CZIB (CXXC motif containing zinc binding protein), Equus caballus

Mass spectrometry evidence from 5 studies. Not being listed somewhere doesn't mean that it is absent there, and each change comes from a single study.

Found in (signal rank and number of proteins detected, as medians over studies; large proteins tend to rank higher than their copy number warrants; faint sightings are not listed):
- left ventricle	rank 480 of 2700 (1 study)
- right atrium	rank 540 of 3000 (1 study)
- left atrium	rank 550 of 2800 (2 studies, 530 to 580)
- superficial digital flexor tendon	rank 1100 of 4600 (1 study)
- deep digital flexor tendon	rank 1300 of 3900 (1 study)
- common digital extensor tendon	rank 1300 of 3800 (1 study)
- myofibroblasts	rank 1500 of 3200 (1 study)
- articular cartilage	rank 1700 of 3000 (1 study)